Title: NAD/NADP-dependent indole-3-acetaldehyde reductase (SPAC19G12.09) in Schizosaccharomyces pombe

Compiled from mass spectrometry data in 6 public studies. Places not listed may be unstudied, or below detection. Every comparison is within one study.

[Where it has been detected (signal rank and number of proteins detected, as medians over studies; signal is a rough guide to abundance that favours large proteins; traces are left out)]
cultured cells — no. 410 of 1800 (4 studies, 310 to 560)

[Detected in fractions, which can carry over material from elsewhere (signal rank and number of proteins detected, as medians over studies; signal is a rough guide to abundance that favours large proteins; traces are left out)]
cultured cells, culture medium — no. 580 of 2800 (1 study)

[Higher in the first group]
thiamine (4 h, slp1 repression) vs 0 h — fission yeast p41-nmt1:slp1 cells grown in EMM — 1.6× (n=4)
thiamine (5 h, slp1 repression) vs 0 h — fission yeast p41-nmt1:slp1 cells grown in EMM — 1.8× (n=4)
thiamine (6 h, slp1 repression) vs 0 h — fission yeast p41-nmt1:slp1 cells grown in EMM — 1.7× (n=4)
phosphate-free medium for 4 h vs before starvation — Schizosaccharomyces pombe whole-cell lysates — 2.3×
phosphate-free medium for 8 h vs before starvation — Schizosaccharomyces pombe whole-cell lysates — 4.8×
phosphate-free medium for 12 h vs before starvation — Schizosaccharomyces pombe whole-cell lysates — 5.5×
phosphate-free medium for 24 h vs before starvation — Schizosaccharomyces pombe whole-cell lysates — 7.1×
phosphate starvation for 12 h vs phosphate-replete medium — culture medium of Schizosaccharomyces pombe cells grown in defined synthetic medium for 12 h — 8.4× (n=3)